**Danio rerio mpst, Sulfurtransferase [A4QP04]**

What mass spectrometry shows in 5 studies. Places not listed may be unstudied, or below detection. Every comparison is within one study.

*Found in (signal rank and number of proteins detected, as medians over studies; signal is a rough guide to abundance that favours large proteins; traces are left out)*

• liver [#590 of 3000 (2 studies, 490 to 690)]
• sperm [#2300 of 4700 (1 study)]
• larva [#2600 of 6000 (1 study)]
• PAC2 cells [#2800 of 6400 (1 study)]

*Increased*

• day 28 (late stationary phase) vs day 4 (early exponential phase) — zebrafish PAC2 embryonic cell line cultured cells — 1.7× (n=3)